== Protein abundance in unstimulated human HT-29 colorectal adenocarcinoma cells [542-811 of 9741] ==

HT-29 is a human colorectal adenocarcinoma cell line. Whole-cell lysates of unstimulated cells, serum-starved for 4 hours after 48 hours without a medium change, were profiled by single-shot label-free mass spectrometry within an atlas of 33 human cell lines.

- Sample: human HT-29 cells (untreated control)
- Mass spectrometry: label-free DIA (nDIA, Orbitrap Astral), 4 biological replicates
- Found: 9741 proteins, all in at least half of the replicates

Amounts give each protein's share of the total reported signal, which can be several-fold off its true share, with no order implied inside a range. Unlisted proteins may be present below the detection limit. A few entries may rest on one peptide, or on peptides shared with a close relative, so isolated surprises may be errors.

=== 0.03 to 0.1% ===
symbol	protein id	name
ACAA2	P42765	3-ketoacyl-CoA thiolase, mitochondrial
ACAT1	P24752	Acetyl-CoA acetyltransferase, mitochondrial
AIMP1	Q12904	Aminoacyl tRNA synthase complex-interacting multifunctional protein 1
ANXA3	P12429	Annexin A3
APMAP	Q9HDC9	Adipocyte plasma membrane-associated protein
ARCN1	P48444	Coatomer subunit delta
ARF6	P62330	ADP-ribosylation factor 6
ARPC2	O15144	Actin-related protein 2/3 complex subunit 2
ATP5F1D	P30049	ATP synthase F(1) complex subunit delta, mitochondrial
ATP5MF	P56134	ATP synthase F(0) complex subunit f, mitochondrial
ATP5PB	P24539	ATP synthase peripheral stalk subunit b, mitochondrial
B2M	P61769	Beta-2-microglobulin
CDC42	P60953	Cell division control protein 42 homolog
CLTA	P09496	Clathrin light chain A
COX5A	P20674	Cytochrome c oxidase subunit 5A, mitochondrial
CPSF6	Q16630	Cleavage and polyadenylation specificity factor subunit 6
CRYZ	Q08257	Quinone oxidoreductase
CTSC	P53634	Dipeptidyl peptidase 1
CYRIB	Q9NUQ9	CYFIP-related Rac1 interactor B
DDAH1	O94760	N(G),N(G)-dimethylarginine dimethylaminohydrolase 1
DDX17	Q92841	Probable ATP-dependent RNA helicase DDX17
DDX21	Q9NR30	Nucleolar RNA helicase 2
DECR1	Q16698	2,4-dienoyl-CoA reductase [(3E)-enoyl-CoA-producing], mitochondrial
EIF3A	Q14152	Eukaryotic translation initiation factor 3 subunit A
EIF3C	Q99613	Eukaryotic translation initiation factor 3 subunit C
ELAVL1	Q15717	ELAV-like protein 1
ETF1	P62495	Eukaryotic peptide chain release factor subunit 1
G3BP1	Q13283	Ras GTPase-activating protein-binding protein 1
GLRX3	O76003	Glutaredoxin-3
GTF2I	P78347	General transcription factor II-I
H1-0	P07305	Histone H1.0
HDAC1	Q13547	Histone deacetylase 1
ISG15	P05161	Ubiquitin-like protein ISG15
LCP1	P13796	Plastin-2
LGALS3BP	Q08380	Galectin-3-binding protein
MAPRE1	Q15691	Microtubule-associated protein RP/EB family member 1
MRPL12	P52815	Large ribosomal subunit protein bL12m
MRPS27	Q92552	Small ribosomal subunit protein mS27
MYO1C	O00159	Unconventional myosin-Ic
NDUFA4	O00483	Cytochrome c oxidase subunit NDUFA4
NIBAN2	Q96TA1	Protein Niban 2
NUDC	Q9Y266	Nuclear migration protein nudC
NUDT5	Q9UKK9	ADP-sugar pyrophosphatase
PFDN2	Q9UHV9	Prefoldin subunit 2
PPA2	Q9H2U2	Inorganic pyrophosphatase 2, mitochondrial
PRDX4	Q13162	Peroxiredoxin-4
PRPF19	Q9UMS4	Pre-mRNA-processing factor 19
RBM8A	Q9Y5S9	RNA-binding protein 8A
RPS17	P08708	Small ribosomal subunit protein eS17
RPS27L	Q71UM5	Ribosomal protein eS27-like
SAR1B	Q9Y6B6	Small COPII coat GTPase SAR1B
SGSM2	O43147	Small G protein signaling modulator 2
SLC12A2	P55011	Solute carrier family 12 member 2
TMX1	Q9H3N1	Thioredoxin-related transmembrane protein 1
TRIM28	Q13263	Transcription intermediary factor 1-beta
TST	Q16762	Thiosulfate sulfurtransferase
TUBA4A	P68366	Tubulin alpha-4A chain
TUBB6	Q9BUF5	Tubulin beta-6 chain
TXNDC17	Q9BRA2	Thioredoxin domain-containing protein 17
UBE2D2	P62837	Ubiquitin-conjugating enzyme E2 D2
UBE2L3	P68036	Ubiquitin-conjugating enzyme E2 L3
UQCRC2	P22695	Cytochrome b-c1 complex subunit 2, mitochondrial
USP5	P45974	Ubiquitin carboxyl-terminal hydrolase 5
VARS1	P26640	Valine--tRNA ligase
VPS35	Q96QK1	Vacuolar protein sorting-associated protein 35

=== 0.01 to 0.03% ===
gene name	accession	description
AARS1	P49588	Alanine--tRNA ligase, cytoplasmic
ACADVL	P49748	Very long-chain specific acyl-CoA dehydrogenase, mitochondrial
ACTR3	P61158	Actin-related protein 3
AIMP2	Q13155	Aminoacyl tRNA synthase complex-interacting multifunctional protein 2
AK1	P00568	Adenylate kinase isoenzyme 1
AK2	P54819	Adenylate kinase 2, mitochondrial
AK3	Q9UIJ7	GTP:AMP phosphotransferase AK3, mitochondrial
ALDH18A1	P54886	Delta-1-pyrroline-5-carboxylate synthase
ANP32E	Q9BTT0	Acidic leucine-rich nuclear phosphoprotein 32 family member E
AP1B1	Q10567	AP-1 complex subunit beta-1
APEH	P13798	Acylamino-acid-releasing enzyme
ARPC5L	Q9BPX5	Actin-related protein 2/3 complex subunit 5-like protein
ATAD3A	Q9NVI7	ATPase family AAA domain-containing protein 3A
ATP1A2	P50993	Sodium/potassium-transporting ATPase subunit alpha-2
ATP2A2	P16615	Sarcoplasmic/endoplasmic reticulum calcium ATPase 2
ATP5F1C	P36542	ATP synthase F(1) complex subunit gamma, mitochondrial
ATP5MK	Q96IX5	ATP synthase F(0) complex subunit k, mitochondrial
ATP5PD	O75947	ATP synthase peripheral stalk subunit d, mitochondrial
BCAM	P50895	Basal cell adhesion molecule
BLVRB	P30043	Flavin reductase (NADPH)
BZW2	Q9Y6E2	eIF5-mimic protein 1
CAPNS1	P04632	Calpain small subunit 1
CAT	P04040	Catalase
CBR1	P16152	Carbonyl reductase [NADPH] 1
CBX3	Q13185	Chromobox protein homolog 3
CDC37	Q16543	Hsp90 co-chaperone Cdc37
CKB	P12277	Creatine kinase B-type
CLIC4	Q9Y696	Chloride intracellular channel protein 4
CMPK1	P30085	UMP-CMP kinase
COMT	P21964	Catechol O-methyltransferase
COPB1	P53618	Coatomer subunit beta
COPZ1	P61923	Coatomer subunit zeta-1
CORO1C	Q9ULV4	Coronin-1C
CPS1	P31327	Carbamoyl-phosphate synthase [ammonia], mitochondrial
CTNND1	O60716	Catenin delta-1
CTSZ	Q9UBR2	Cathepsin Z
CYB5A	P00167	Cytochrome b5
CYB5B	O43169	Cytochrome b5 type B
DDB1	Q16531	DNA damage-binding protein 1
DDT	P30046	D-dopachrome decarboxylase
DDX1	Q92499	ATP-dependent RNA helicase DDX1
DHCR24	Q15392	Delta(24)-sterol reductase
DHX15	O43143	ATP-dependent RNA helicase DHX15
DLD	P09622	Dihydrolipoyl dehydrogenase, mitochondrial
DLST	P36957	Dihydrolipoyllysine-residue succinyltransferase component of 2-oxoglutarate dehydrogenase complex, mitochondrial
DNM3	Q9UQ16	Dynamin-3
DPYSL2	Q16555	Dihydropyrimidinase-related protein 2
DTYMK	P23919	Thymidylate kinase
DUT	P33316	Deoxyuridine 5'-triphosphate nucleotidohydrolase, mitochondrial
DYNC1H1	Q14204	Cytoplasmic dynein 1 heavy chain 1
DYNLL2	Q96FJ2	Dynein light chain 2, cytoplasmic
ECH1	Q13011	Delta(3,5)-Delta(2,4)-dienoyl-CoA isomerase, mitochondrial
EHD3	Q9NZN3	EH domain-containing protein 3
EIF2S1	P05198	Eukaryotic translation initiation factor 2 subunit 1
EIF2S3	P41091	Eukaryotic translation initiation factor 2 subunit 3
EIF3F	O00303	Eukaryotic translation initiation factor 3 subunit F
EIF3H	O15372	Eukaryotic translation initiation factor 3 subunit H
EIF3I	Q13347	Eukaryotic translation initiation factor 3 subunit I
EIF4A3	P38919	Eukaryotic initiation factor 4A-III
EIF4B	P23588	Eukaryotic translation initiation factor 4B
EIF5B	O60841	Eukaryotic translation initiation factor 5B
EMD	P50402	Emerin
EML4	Q9HC35	Echinoderm microtubule-associated protein-like 4
EPRS1	P07814	Bifunctional glutamate/proline--tRNA ligase
EPS8L2	Q9H6S3	Epidermal growth factor receptor kinase substrate 8-like protein 2
ERP44	Q9BS26	Endoplasmic reticulum resident protein 44
ESYT1	Q9BSJ8	Extended synaptotagmin-1
F11R	Q9Y624	Junctional adhesion molecule A
FBL	P22087	rRNA 2'-O-methyltransferase fibrillarin
FH	P07954	Fumarate hydratase, mitochondrial
FKBP3	Q00688	Peptidyl-prolyl cis-trans isomerase FKBP3
FUS	P35637	RNA-binding protein FUS
G3BP2	Q9UN86	Ras GTPase-activating protein-binding protein 2
GARS1	P41250	Glycine--tRNA ligase
GET3	O43681	ATPase GET3
GFPT1	Q06210	Glutamine--fructose-6-phosphate aminotransferase [isomerizing] 1
GOT1	P17174	Aspartate aminotransferase, cytoplasmic
GSTK1	Q9Y2Q3	Glutathione S-transferase kappa 1
H1-10	Q92522	Histone H1.10
HACD3	Q9P035	Very-long-chain (3R)-3-hydroxyacyl-CoA dehydratase 3
HARS1	P12081	Histidine--tRNA ligase, cytoplasmic
HK1	P19367	Hexokinase-1
HLA-C	P10321	HLA class I histocompatibility antigen, C alpha chain
HM13	Q8TCT9	Signal peptide peptidase
HNRNPA0	Q13151	Heterogeneous nuclear ribonucleoprotein A0
HNRNPH3	P31942	Heterogeneous nuclear ribonucleoprotein H3
HNRNPUL2	Q1KMD3	Heterogeneous nuclear ribonucleoprotein U-like protein 2
HP1BP3	Q5SSJ5	Heterochromatin protein 1-binding protein 3
HPRT1	P00492	Hypoxanthine-guanine phosphoribosyltransferase
HSD17B10	Q99714	3-hydroxyacyl-CoA dehydrogenase type-2
HSD17B12	Q53GQ0	Very-long-chain 3-oxoacyl-CoA reductase
HYOU1	Q9Y4L1	Hypoxia up-regulated protein 1
IMMT	Q16891	MICOS complex subunit MIC60
IPO5	O00410	Importin-5
ITGB1	P05556	Integrin beta-1
JPT1	Q9UK76	Jupiter microtubule associated homolog 1
JPT2	Q9H910	Jupiter microtubule associated homolog 2
KHDRBS1	Q07666	KH domain-containing, RNA-binding, signal transduction-associated protein 1
KIF5B	P33176	Kinesin-1 heavy chain
KIF5C	O60282	Kinesin heavy chain isoform 5C
KRT7	P08729	Keratin, type II cytoskeletal 7
LAMP2	P13473	Lysosome-associated membrane glycoprotein 2
LARS1	Q9P2J5	Leucine--tRNA ligase, cytoplasmic
LIMA1	Q9UHB6	LIM domain and actin-binding protein 1
LMAN2	Q12907	Vesicular integral-membrane protein VIP36
LSM2	Q9Y333	U6 snRNA-associated Sm-like protein LSm2
LTA4H	P09960	Leukotriene A-4 hydrolase
LUC7L2	Q9Y383	Putative RNA-binding protein Luc7-like 2
MAGOHB	Q96A72	Protein mago nashi homolog 2
MAP4	P27816	Microtubule-associated protein 4
MARCKS	P29966	Myristoylated alanine-rich C-kinase substrate
MAT2B	Q9NZL9	Methionine adenosyltransferase 2 subunit beta
MCM2	P49736	DNA replication licensing factor MCM2
MCM3	P25205	DNA replication licensing factor MCM3
MCM6	Q14566	DNA replication licensing factor MCM6
MLEC	Q14165	Malectin
MTAP	Q13126	S-methyl-5'-thioadenosine phosphorylase
MTPN	P58546	Myotrophin
MVP	Q14764	Major vault protein
NAMPT	P43490	Nicotinamide phosphoribosyltransferase
NANS	Q9NR45	N-acetylneuraminate-9-phosphate synthase
NAP1L4	Q99733	Nucleosome assembly protein 1-like 4
NAPA	P54920	Alpha-soluble NSF attachment protein
NARS1	O43776	Asparagine--tRNA ligase, cytoplasmic
NASP	P49321	Nuclear autoantigenic sperm protein
NOP2	P46087	28S rRNA (cytosine(4447)-C(5))-methyltransferase
NPM3	O75607	Nucleoplasmin-3
NUTF2	P61970	Nuclear transport factor 2
PAFAH1B3	Q15102	Platelet-activating factor acetylhydrolase IB subunit alpha1
PARP1	P09874	Poly [ADP-ribose] polymerase 1
PCMT1	P22061	Protein-L-isoaspartate(D-aspartate) O-methyltransferase
PCNA	P12004	Proliferating cell nuclear antigen
PDCD10	Q9BUL8	Programmed cell death protein 10
PDCD5	O14737	Programmed cell death protein 5
PDCD6	O75340	Programmed cell death protein 6
PDHA1	P08559	Pyruvate dehydrogenase E1 component subunit alpha, somatic form, mitochondrial
PDLIM1	O00151	PDZ and LIM domain protein 1
PEPD	P12955	Xaa-Pro dipeptidase
PFDN6	O15212	Prefoldin subunit 6
PFN2	P35080	Profilin-2
PGAM5	Q96HS1	Serine/threonine-protein phosphatase PGAM5, mitochondrial
PNP	P00491	Purine nucleoside phosphorylase
PPP2R2A	P63151	Serine/threonine-protein phosphatase 2A 55 kDa regulatory subunit B alpha isoform
PSMB3	P49720	Proteasome subunit beta type-3
PSMB7	Q99436	Proteasome subunit beta type-7
PSMC1	P62191	26S proteasome regulatory subunit 4
PSMC2	P35998	26S proteasome regulatory subunit 7
PSMC3	P17980	26S proteasome regulatory subunit 6A
PSMC5	P62195	26S proteasome regulatory subunit 8
PSMD11	O00231	26S proteasome non-ATPase regulatory subunit 11
PSMD14	O00487	26S proteasome non-ATPase regulatory subunit 14
PSMD2	Q13200	26S proteasome non-ATPase regulatory subunit 2
PSMD3	O43242	26S proteasome non-ATPase regulatory subunit 3
PSMD5	Q16401	26S proteasome non-ATPase regulatory subunit 5
PSME2	Q9UL46	Proteasome activator complex subunit 2
QARS1	P47897	Glutamine--tRNA ligase
RAC1	P63000	Ras-related C3 botulinum toxin substrate 1
RBM14	Q96PK6	RNA-binding protein 14
RCC1	P18754	Regulator of chromosome condensation
RPA1	P27694	Replication protein A 70 kDa DNA-binding subunit
RPL32	P62910	Large ribosomal subunit protein eL32
RPL37A	P61513	Large ribosomal subunit protein eL43
RPS27	P42677	Small ribosomal subunit protein eS27
RSL1D1	O76021	Ribosomal L1 domain-containing protein 1
SAFB2	Q14151	Scaffold attachment factor B2
SEC61A1	P61619	Protein transport protein Sec61 subunit alpha isoform 1
SEC61G	P60059	Protein transport protein Sec61 subunit gamma
SEPTIN2	Q15019	Septin-2
SERPINB6	P35237	Serpin B6
SERPINH1	P50454	Serpin H1
SF3A3	Q12874	Splicing factor 3A subunit 3
SF3B1	O75533	Splicing factor 3B subunit 1
SF3B2	Q13435	Splicing factor 3B subunit 2
SFXN1	Q9H9B4	Sideroflexin-1
SLC1A5	Q15758	Neutral amino acid transporter B(0)
SLC2A1	P11166	Solute carrier family 2, facilitated glucose transporter member 1
SNRNP70	P08621	U1 small nuclear ribonucleoprotein 70 kDa
SNRPF	P62306	Small nuclear ribonucleoprotein F
SPTAN1	Q13813	Spectrin alpha chain, non-erythrocytic 1
SRI	P30626	Sorcin
SRM	P19623	Spermidine synthase
SRP14	P37108	Signal recognition particle 14 kDa protein
SRP9	P49458	Signal recognition particle 9 kDa protein
SRSF9	Q13242	Serine/arginine-rich splicing factor 9
STAT1	P42224	Signal transducer and activator of transcription 1-alpha/beta
STRAP	Q9Y3F4	Serine-threonine kinase receptor-associated protein
STT3A	P46977	Dolichyl-diphosphooligosaccharide--protein glycosyltransferase subunit STT3A
SUGT1	Q9Y2Z0	Protein SGT1 homolog
TARDBP	Q13148	TAR DNA-binding protein 43
TARS1	P26639	Threonine--tRNA ligase 1, cytoplasmic
TBCA	O75347	Tubulin-specific chaperone A
TFRC	P02786	Transferrin receptor protein 1
TNPO1	Q92973	Transportin-1
TPT1	P13693	Translationally-controlled tumor protein
TRA2B	P62995	Transformer-2 protein homolog beta
TSN	Q15631	Translin
TUBA1C	Q9BQE3	Tubulin alpha-1C chain
TXNDC12	O95881	Thioredoxin domain-containing protein 12
U2SURP	O15042	U2 snRNP-associated SURP motif-containing protein
UQCRFS1P1	P0C7P4	Putative cytochrome b-c1 complex subunit Rieske-like protein 1
VASP	P50552	Vasodilator-stimulated phosphoprotein
VCL	P18206	Vinculin
VPS26A	O75436	Vacuolar protein sorting-associated protein 26A
YBX3	P16989	Y-box-binding protein 3
ZYX	Q15942	Zyxin